## POLE4 (DNA polymerase epsilon subunit 4), Homo sapiens

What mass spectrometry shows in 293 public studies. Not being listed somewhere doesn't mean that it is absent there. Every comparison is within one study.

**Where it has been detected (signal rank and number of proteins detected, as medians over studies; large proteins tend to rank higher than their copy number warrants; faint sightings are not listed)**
SUM159PT cells | no. 1600 of 6400 (3 studies, 1600 to 4000)
Huh7 xenograft tumor (Homo sapiens with Mus musculus) | no. 1500 of 4400 (1 study)
HL-60 cells | no. 1900 of 5500 (4 studies, 860 to 3200)
mammary xenograft tumor (Homo sapiens with Mus musculus) | no. 2500 of 8100 (1 study)
SaOS-2 cells | no. 2100 of 5400 (2 studies, 810 to 3500)
H1299 cells | no. 2300 of 5900 (2 studies, 2200 to 2300)
BEAS-2B cells | no. 2100 of 5200 (2 studies, 1800 to 2400)
MOLT-4 cells | no. 2200 of 5600 (2 studies, 2000 to 2400)
HMEC-1 cells | no. 1700 of 3300 (1 study)
NB4 cells | no. 2400 of 6000 (1 study)
double-positive cells | no. 2400 of 5800 (1 study)
SK-MEL-147 cells | no. 2800 of 8000 (1 study)
imBMEP-A cells | no. 1900 of 3500 (1 study)
MD55A3 cells | no. 2800 of 7700 (1 study)
HEK293A cells | no. 2100 of 4400 (1 study)
NCI-H1975 cells | no. 2900 of 7900 (1 study)
MelJuSo cells | no. 2700 of 6700 (1 study)
BT-474 cells | no. 2900 of 8000 (2 studies, 2400 to 3500)
CaOV3 cells | no. 2300 of 5000 (1 study)
neurons | no. 2500 of 5800 (1 study)
lymphoma cell lines | no. 3200 of 9100 (1 study)
HEK293T cells | no. 2700 of 6400 (21 studies, middle half 1800 to 3500)
U251 cells | no. 2700 of 6600 (2 studies, 2000 to 3500)
iPSC-derived midbrain progenitor cells | no. 2800 of 6700 (1 study)
Mono-Mac-6 cells | no. 2600 of 6000 (1 study)
melanoma cells | no. 2900 of 7400 (1 study)
OCI cells | no. 1800 of 2900 (1 study)
LX-2 cells | no. 2900 of 7300 (2 studies, 1600 to 4200)
MV4-11 cells | no. 2800 of 6300 (6 studies, 1800 to 4100)
PLB-985 cells | no. 2700 of 5900 (1 study)
WM-266-4 cells | no. 1700 of 2500 (1 study)
MIA PaCa-2 cells | no. 2600 of 5700 (4 studies, 1900 to 3400)
MFM223 and MDA-MB-231 cells | no. 2900 of 6900 (1 study)
HMy2.C1R cells | no. 3100 of 7700 (1 study)
SK-MEL-239 cells | no. 2400 of 4700 (1 study)
glioblastoma cells | no. 2200 of 3600 (1 study)
MM.1S cells | no. 2800 of 5900 (5 studies, 2100 to 3400)
LUHMES cells | no. 2500 of 4700 (2 studies, 2500 to 2600)
Expi293F cells | no. 2100 of 3400 (1 study)
DLD-1 cells | no. 3600 of 9300 (2 studies, 2700 to 4400)
MCF-7 cells | no. 3000 of 6400 (17 studies, middle half 2300 to 3800)
A431 cells | no. 3400 of 7900 (1 study)
SQ20B cells | no. 2200 of 3200 (1 study)
mobilized peripheral blood CD34+ cells | no. 3500 of 8300 (1 study)
U937 cells | no. 2800 of 5400 (6 studies, 1600 to 4400)
RCC4 cells | no. 3100 of 6300 (1 study)
U-87 MG cells | no. 3500 of 7900 (2 studies, 3200 to 3800)
K562 cells | no. 3300 of 6900 (12 studies, middle half 2600 to 3900)
cancer cell lines | no. 3200 of 6600 (1 study)
leukemic stem/progenitor cells | no. 3500 of 7800 (1 study)
RERF-LC-KJ cells | no. 2200 of 3300 (1 study)
SW480 cells | no. 3600 of 8200 (4 studies, 1500 to 4800)
HEK293 cells | no. 3400 of 7100 (24 studies, middle half 2300 to 4200)
Flp-In 293 cells | no. 3500 of 7700 (1 study)
NCI-H23 cells | no. 3100 of 6100 (2 studies, 2200 to 4100)
KG-1a cells | no. 3100 of 6000 (1 study)
A549 cells (Homo sapiens with Influenza B virus) | no. 3000 of 5300 (1 study)
A549 cells (Homo sapiens with Human adenovirus C serotype 5) | no. 3100 of 5600 (1 study)
RKO cells | no. 3500 of 7300 (3 studies, 3100 to 4300)
THP-1 cells | no. 3200 of 6100 (6 studies, 980 to 4000)
A549-ACE2 cells | no. 3000 of 5400 (2 studies, 2900 to 3100)
Panc 10.05 cells | no. 3000 of 5500 (1 study)
SK-OV-3 cells | no. 2900 of 4900 (2 studies, 2800 to 3000)
Ramos cells | no. 3400 of 6600 (3 studies, 2400 to 4400)
BLM cells | no. 3600 of 7700 (1 study)
A549-ACE2 cells (Homo sapiens with Severe acute respiratory syndrome coronavirus 2) | no. 3100 of 5400 (2 studies, 3000 to 3100)
A549 cells (Homo sapiens with Influenza A virus) | no. 3600 of 7300 (2 studies, 3300 to 3800)
HAP1 cells | no. 3800 of 8100 (4 studies, 3200 to 5500)
Huh7 cells | no. 3800 of 8200 (3 studies, 3200 to 4800)
ES-2 cells | no. 2900 of 4800 (1 study)
1BR3-hTERT cells | no. 3700 of 7400 (1 study)
HaCaT cells | no. 3900 of 8400 (3 studies, 3600 to 4700)
OCI-AML3 cells | no. 2900 of 4500 (2 studies, 2000 to 3700)
OCI-AML5 cells | no. 3300 of 5900 (1 study)
KMS-34 cells | no. 2900 of 4700 (1 study)
Panc-1 cells | no. 3700 of 7200 (4 studies, 3500 to 4100)
MM6 cells | no. 3300 of 5900 (1 study)
CD8+ CAR-T cells | no. 3500 of 6400 (1 study)
HPAC cells | no. 3400 of 6100 (1 study)
NCI-H2030 cells | no. 3900 of 7900 (1 study)
IGROV1 cells | no. 3200 of 5200 (1 study)
A549-ACE2 cells (Homo sapiens with Severe acute respiratory syndrome-related coronavirus) | no. 3300 of 5700 (1 study)
SIG-M5 cells | no. 3400 of 5800 (1 study)
MDA-MB-231 cells | no. 3500 of 6400 (7 studies, 2500 to 4800)
A1847 cells | no. 2900 of 4400 (1 study)
A549 cells | no. 3900 of 8000 (7 studies, 2300 to 4200)
A375 cells | no. 3600 of 6500 (4 studies, 790 to 4100)
HCT116 cells | no. 3700 of 6900 (6 studies, 2600 to 5400)
Caco-2 cells (Homo sapiens with Severe acute respiratory syndrome coronavirus 2) | no. 3100 of 4700 (2 studies, 2900 to 3200)
colorectal cancer organoids | no. 3500 of 6200 (1 study)
U1 cells (Homo sapiens with Human immunodeficiency virus 1) | no. 3600 of 6400 (1 study)
iPSC-derived neuronal cells | no. 4000 of 7600 (1 study)
SK-N-BE(2) cells | no. 3700 of 6800 (2 studies, 3500 to 3900)
neural progenitor cells | no. 3900 of 7300 (3 studies, 2100 to 4400)
MCF7 and T47D cells | no. 3900 of 7400 (1 study)
OCI-AML2 cells | no. 3600 of 6100 (1 study)
SK-N-BE(2)-C cells | no. 3200 of 4700 (1 study)
Kasumi-1 cells | no. 3400 of 5200 (2 studies, 3100 to 3600)
LM2 cells | no. 4000 of 7400 (1 study)
HepG2 cells | no. 4200 of 8200 (7 studies, 1900 to 4900)
OPM-2 cells | no. 4200 of 8100 (1 study)
EA.hy926 cells | no. 4100 of 7900 (2 studies, 3700 to 4600)
SK-MEL-28 cells | no. 4900 of 11000 (1 study)
MCF10A cells | no. 4300 of 8400 (2 studies, 3200 to 5400)
hTERT RPE-1 cells | no. 4200 of 7800 (2 studies, 3600 to 4700)
NT2-D1 cells | no. 3300 of 5000 (1 study)
ML-2 cells | no. 3600 of 5800 (1 study)
HEK293 Flp-In cells | no. 4400 of 8400 (1 study)
UT-7 cells | no. 3600 of 5900 (1 study)
JHOC-5 cells | no. 4000 of 6900 (2 studies, 3500 to 4500)
A2780 cells | no. 4200 of 7600 (2 studies, 3900 to 4500)
Jurkat cells | no. 4200 of 7500 (7 studies, 2400 to 5200)
EOL-1 cells | no. 3700 of 5900 (1 study)
HaCaT cells (Homo sapiens with Human alphaherpesvirus 1) | no. 3700 of 5800 (1 study)
SNU-C5 cells (Homo sapiens with Escherichia coli) | no. 4700 of 9100 (1 study)
U2OS cells | no. 4200 of 7500 (8 studies, middle half 3000 to 4600)
SNU-C5 cells | no. 4400 of 8000 (1 study)
lung adenocarcinoma cells | no. 4100 of 7100 (2 studies, 2500 to 5800)
H460 cells | no. 4000 of 6500 (1 study)
Merkel cell carcinoma xenograft tumor (Homo sapiens with Mus musculus) | no. 5100 of 11000 (1 study)
HT-1080 cells | no. 4100 of 6900 (2 studies, 3100 to 5100)
HT-29 cells | no. 4700 of 9100 (3 studies, 4700 to 5500)
luminal progenitor cells | no. 3800 of 5800 (1 study)
QBI-293 cells | no. 4200 of 7000 (1 study)
KG-1 cells | no. 3900 of 6000 (1 study)
induced pluripotent stem cells | no. 4500 of 7900 (5 studies, 3300 to 6500)
Caco-2 cells | no. 3800 of 5700 (2 studies, 3000 to 4500)
Ewing sarcoma cells | no. 4300 of 7300 (1 study)
LNCaP cells | no. 4800 of 8800 (1 study)
GAMG cells | no. 4400 of 7400 (1 study)
DKFZ-BT66 cells | no. 3900 of 5700 (1 study)
OCI-Ly1 cells | no. 4700 of 7900 (1 study)
EBC-1 cells | no. 4500 of 7100 (1 study)
VL-17A cells | no. 4200 of 6100 (1 study)
fibroblasts | no. 4700 of 7600 (1 study)
NALM-6 cells | no. 4900 of 8100 (1 study)
AML cells | no. 4400 of 6600 (1 study)
HMC3 cells | no. 4900 of 8200 (1 study)
WM239A cells | no. 4600 of 7200 (1 study)
SK-MEL-2 cells | no. 4500 of 6600 (1 study)
PC-3 cells | no. 5100 of 8300 (2 studies, 4600 to 5500)
LP-1 cells | no. 5200 of 8100 (1 study)
SW1463 cells | no. 5400 of 8600 (1 study)
iPSC-derived cardiomyocytes | no. 5400 of 8600 (2 studies, 3900 to 7000)
embryonic stem cells | no. 5200 of 8100 (2 studies, 4800 to 5700)
SH-SY5Y cells | no. 5100 of 7500 (5 studies, 4500 to 6200)
SW1990 cells | no. 4900 of 7000 (1 study)
urothelial cells (Homo sapiens with BK polyomavirus) | no. 5100 of 7500 (1 study)
urothelial cells | no. 5200 of 7500 (1 study)
HFFF-TERT fibroblasts (Homo sapiens with Human betaherpesvirus 5) | no. 5300 of 7800 (1 study)
MEG-01 cells | no. 5200 of 7400 (1 study)
PSN1 cells | no. 5700 of 8900 (1 study)
gastric cancer cell lines | no. 5200 of 7500 (1 study)
SW620 cells | no. 5400 of 7900 (1 study)
T-REx-293 cells | no. 5900 of 8900 (1 study)
Flp-In T-REx 293 cells | no. 5800 of 8300 (1 study)
iPSC-derived macrophages | no. 6300 of 9100 (1 study)
colorectal tumor | no. 6700 of 10000 (1 study)

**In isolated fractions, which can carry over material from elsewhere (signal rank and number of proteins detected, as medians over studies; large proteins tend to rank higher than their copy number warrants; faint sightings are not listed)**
MDA-MB-231 cells, membranes | no. 1200 of 4300 (1 study)

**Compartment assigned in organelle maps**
cytosol (UniProt gives nucleus) | HEK293 cells, CFBE41o- cells, A549 cells
nucleus | NCI-H1568 cells, NCI-H2009 cells
cytosol, including cytoskeleton (UniProt gives nucleus) | HCC827 cells, NCI-H322 cells

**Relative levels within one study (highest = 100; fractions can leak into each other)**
haematopoietic and lymphoid cancer cell lines 100, esophagus cancer cell lines 74, bone cancer cell lines 60, autonomic ganglia cancer cell lines 58, down to biliary tract cancer cell lines 29
MCF7 cells 100, LCC2 cells 52, HCC1954 cells 38, HCC70 cells 37, down to HCC1187 cells 21
MCF7 cells 100, SUM149PT cells 58, BT-20 cells 54, CAL-51 cells 53, down to HCC1419 cells 19
RKO cells 100, HT-29 cells 45, induced pluripotent stem cells 27
NB4 cells 100, Mono-Mac-6 cells 85, PLB-985 cells 78, KG-1a cells 57, down to ME-1 cells 12
NALM-16 cells 100, SEM cells 95, MOLT-4 cells 82, RPMI-8402 cells 81, down to TALL-104 cells 30
HEK293T cells 100, CAL-33 cells 64, SK-N-AS cells 42, Jurkat cells 33
PH5CH hepatocytes 100, SNU-182 cells 80, SNU-387 cells 48, HuH-1 cells 48, down to PLC/PRF/5 cells 22
MCF7 cells 100, NCI-H1975 cells 46, SK-MEL-147 cells 46, SK-MEL-2 cells 36, down to LPS141 cells 6
MIA PaCa-2 cells 100, Panc 10.05 cells 46, HPAC cells 37, AsPC-1 cells 14, down to PANC-1 cells 13
PH5CH cells 100, PH5CM-LTb1 cells 87, PH5CH-LTm cells 87, SNU-182 cells 80, down to PLC/PRF/5 cells 22
CaOV3 cells 100, ES-2 cells 58, SK-OV-3 cells 57, IGROV1 cells 51, down to A2780 cells 25

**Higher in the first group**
human A673 Ewing sarcoma cells | 3D culture vs 2D adherent culture, control shGFP cells | 1.3× (n=3)
primary B cells isolated from human peripheral blood and cultured | EBV infection (2 days) vs uninfected | 2× (n=3)
primary B cells isolated from human peripheral blood and cultured | EBV infection (4 days) vs uninfected | 2.2× (n=3)
primary B cells isolated from human peripheral blood and cultured | EBV infection (7 days) vs uninfected | 1.8× (n=3)
chromatin fraction of human BLaER1 cells | 24 h after induction vs uninduced, both DMSO vehicle | 1.6× (n=3)
human Flp-In T-REx HEK293 cells inducibly expressing V5-FLAG-tagged GCase or empty vector | E326K GCase overexpression vs empty vector | 1.3× (n=2)
human HMC3 microglial cells | Torin2 (24 h) vs DMSO | 2.3× (n=3)
human induced pluripotent stem cells 201B7 vs human dermal fibroblasts HDF1388 in culture | iPSC 201B7 vs parental dermal fibroblasts | 4.5× (n=3)
laser-microdissected cells from formalin-fixed prostate tissue of a patient with signet ring cell carcinoma | signet ring carcinoma cells vs non-cancerous epithelial cells | quantified only in signet ring cells (n=3)
human PSN1 pancreatic cancer cells | JNJ-64619178 plus indisulam (96 h) vs DMSO | 1.5× (n=8)
human induced pluripotent stem cell-derived retinal pigment epithelium monolayers | 12 h after enzymatic dissociation vs undissociated monolayer | 2.2× (n=3)
human induced pluripotent stem cell-derived retinal pigment epithelium monolayers | 48 h after enzymatic dissociation vs undissociated monolayer | 3× (n=3)
human SH-SY5Y neuroblastoma cells | heterozygous USP7 knockout vs wild type, undifferentiated | 2× (n=3)
human SUM159 breast cancer cells | MZ1-resistant vs parental | 2.8× (n=4)

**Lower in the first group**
human 1BR3-hTERT immortalized fibroblasts | 6 Gy irradiation (48 h) vs untreated, in PBRM1 knockout cells | 2.7× (n=2)
human 22Rv1 prostate cancer cells vs human RWPE-1 benign prostate epithelial cells | 22Rv1 prostate cancer cells vs benign RWPE-1 cells, both in MEM | 1.7× (n=3)
human A431 epidermoid carcinoma cells | gefitinib (48 h) vs untreated, both with control siRNA | 1.3× (n=3)
human A549 lung adenocarcinoma cells pre-treated with interferon alpha | RTCB knockout vs non-targeting control, both pre-treated with interferon alpha | quantified only in NTC control (n=4)
human BT474 breast cancer cells | 20 µM E2 vs untreated | 1.7× (n=4)
cultured human cells (FamB set) | Torin plus ATR inhibitor vs Torin alone | 1.3× (n=4)
cultured human cells | STM METTL3 inhibitor vs DMSO | 1.4× (n=4)
embryoid bodies differentiated from human HS980 embryonic stem cells vs human HS980 embryonic stem cells | embryoid body differentiation vs undifferentiated stem cells | 1.5× (n=3)
FACS-sorted erythroid cells from in vitro differentiation of human CD34+ hematopoietic stem and progenitor cells | polychromatophilic stage vs late basophilic stage | 1.5× (n=4)
FACS-sorted erythroid cells from in vitro differentiation of human CD34+ hematopoietic stem and progenitor cells | orthochromatic stage vs polychromatophilic stage | 3.5× (n=4)
human HCCLM3 hepatocellular carcinoma cells | TGFB1 (10 ng/mL, 48 h) vs untreated | 2.3× (n=3)
human HCT116 cells | indisulam (24 h) vs DMSO | 1.5× (n=6)
human HEK293T cells | chronic heat stress 39 °C for 1 day vs 37 °C, Hsp90β knockout | 1.6× (n=3)
human HEK293T cells | chronic heat stress 39 °C for 4 days vs 37 °C, Hsp90β knockout | 1.5× (n=3)
human HEK293T cells | FOXRED1 knockout vs wild type | 2.2× (n=3)
human HEK293T cells | ATP5PD knockout vs wild type | 2.2× (n=3)
CD34-positive hematopoietic stem cells from mobilized peripheral blood of healthy donors, expanded in vitro | 14 days on 2D polystyrene vs day 0 | 1.8× (n=4)
CD34-positive hematopoietic stem cells from mobilized peripheral blood of healthy donors, expanded in vitro | 14 days on 3D PDMS scaffolds vs day 0 | 2.1× (n=4)
human HepG2 hepatoma cells | diclofenac vs DMSO vehicle | 2.2× (n=3)
human HT-1080 fibrosarcoma cells | RSL3 vs vehicle (DMSO) | 1.4× (n=3)
human Huh7 hepatoma cells | 10 mM FAC with copper vs untreated | 1.6× (n=4)
NP-40-soluble fraction of human IMR90 lung fibroblasts | replicative senescent vs proliferative, both ATP-supplemented | 1.8× (n=4)
proliferative early-passage human IMR90 lung fibroblasts | serum starvation (0.01% FBS, 1 day) vs complete medium | quantified only in untreated (n=3)
human Ff-I01 iPSCs differentiated into hepatocyte-like cells in 2D culture | day 4 of differentiation vs day 0 iPSCs | 2.8× (n=2)
human Ff-I01 iPSCs differentiated into hepatocyte-like cells in 2D culture | day 7 of differentiation vs day 0 iPSCs | 1.9× (n=3)
human Ff-I01 iPSCs differentiated into hepatocyte-like cells in 2D culture | day 9 of differentiation vs day 0 iPSCs | 2× (n=3)
human Ff-I01 iPSCs differentiated into hepatocyte-like cells in 2D culture | day 11 of differentiation vs day 0 iPSCs | 3.1× (n=3); this study has 3 more such comparisons
human K562 cells stably transduced with a lentiviral vector | LIN28A overexpression vs empty vector | 1.5× (n=3)
human LM3 hepatocellular carcinoma cells | MALAT1 knockdown vs negative control | quantified only in control (n=3)
human LNCaP cells grown in charcoal-stripped serum medium | 10 nM R1881 vs ethanol vehicle | quantified only in vehicle (n=3)
human LNCaP cells | compound T (48 h) vs DMSO | 2.9× (n=3)
human MCF10A cells | TGF-β1 (10 days) vs untreated | 1.3× (n=2)
human MCF7 breast cancer cells | miR-200c knockout vs wild type, both treated with 5 µM doxorubicin for 6 h | 1.7× (n=3)
human MDA-MB-231 breast cancer cells | palbociclib (7 days) vs DMSO, in serum-containing medium | 3.3× (n=2)
human MDA-MB-231 breast cancer cells | palbociclib (7 days) vs DMSO, serum-free medium for the last 24 h | 2.1× (n=3)
human MDA-MB-231 breast cancer cells | CASP3 shRNA vs scrambled shRNA, 3 days after transduction | 1.6× (n=2)
human MM.1S multiple myeloma cells | palbociclib (24 h) vs DMSO | 1.4× (n=2)
human MM.1S multiple myeloma cells | YKL-06-102 (24 h) vs DMSO | 1.4× (n=2)
human MM1.S multiple myeloma cells | dexamethasone plus spironolactone 10 µM vs solvent control | 1.7× (n=4)
human MOLM-14 acute myeloid leukemia cells | 100 nM crenolanib vs DMSO control | 1.7× (n=3)
human MOLM-14 acute myeloid leukemia cells | crenolanib plus HPI-1 combination vs DMSO control | 1.4× (n=3)
hSYN1::dTomato-positive cells FACS-sorted from telencephalic organoids grown from human H9 dual reporter stem cells | day 120 vs day 40 in hSYN1::dTomato+ neurons | 1.5× (n=3)
pancreatic cells differentiated in vitro from human embryonic stem cell line HUES8 | day 59 duct-like organoids vs day 13 pancreatic progenitors | 1.3× (n=3)
human PC3 prostate cancer cells vs human RWPE-1 benign prostate epithelial cells | PC3 prostate cancer cells vs benign RWPE-1 cells, both in MEM | 2× (n=3)
human ReNcell neural stem cells differentiated into neurons | day 3 vs day 0 of neuronal induction, 2D culture | 3.2× (n=2)
human ReNcell neural stem cells differentiated into neurons | day 8 vs day 0 of neuronal induction, 2D culture | 3.5× (n=2)
human ReNcell neural stem cells differentiated into neurons | day 18 vs day 0 of neuronal induction, 2D culture | 2.8× (n=2)
human ReNcell neural stem cells differentiated into neurons | day 3 vs day 0 of neuronal induction, 3D culture | 2× (n=2); this study has 2 more such comparisons
human SH-SY5Y neuroblastoma cells | differentiated vs undifferentiated, wild type | quantified only in Undiff WT (n=3)
human SH-SY5Y neuroblastoma cells | differentiation for 10 days vs undifferentiated, wild type | quantified only in WT undifferentiated (n=3)
human SW620 colorectal adenocarcinoma cells vs human SW480 colorectal adenocarcinoma cells | SW620 vs SW480 cells | 1.6× (n=3)
intact dorsal forebrain-enriched telencephalic organoids grown from human H9 embryonic stem cells | day 60 vs day 40 | 1.3× (n=3)
PMA-differentiated human THP-1 macrophages | MVA infection (12 h) vs mock-infected (12 h) | 2.4× (n=2)
PMA-differentiated human THP-1 macrophages | MVA infection with cytosine arabinoside (12 h) vs mock-infected (12 h) | 2.1× (n=2)
human U251 glioblastoma cells under continuous temozolomide treatment | temozolomide for 6 days vs untreated | 3.9× (n=5)
human U251 glioblastoma cells under continuous temozolomide treatment | temozolomide for 10 days vs untreated | 2.2× (n=5)
human U2OS osteosarcoma cells | Nutlin-3a (24 h) vs DMSO, in parental cells | 1.9× (n=10)
human U2OS osteosarcoma cells | Nutlin-3a (24 h) vs DMSO, in RFX7 knock-out cells | 2.4× (n=10)
human VL-17A cells (HepG2 derivative overexpressing alcohol dehydrogenase and CYP2E1) | 100 mM ethanol for 48 h vs untreated | 1.8× (n=5)

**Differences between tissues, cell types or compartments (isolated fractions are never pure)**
Homo sapiens CD4+ T cells | nucleus vs cytosol, resting cells | 4.5× lower (n=3)
Homo sapiens CD4+ T cells | membrane/organelle fraction vs cytosol, resting cells | 2.7× lower (n=3)
Homo sapiens | immortalized HCMEC/D3 cells vs primary HBMVEC | 1.6× higher (n=3)
Homo sapiens | HepG2 cells vs PH5CH hepatocytes | 3.4× lower (n=3)
Homo sapiens | HLE cells vs PH5CH hepatocytes | 2.6× lower (n=3)
Homo sapiens | hSYN1::dTomato+ neurons vs SOX2::EGFP+ progenitors at day 120 | 1.6× lower (n=3)
Homo sapiens | RKO cells vs iPSCs | 3.7× higher (n=3)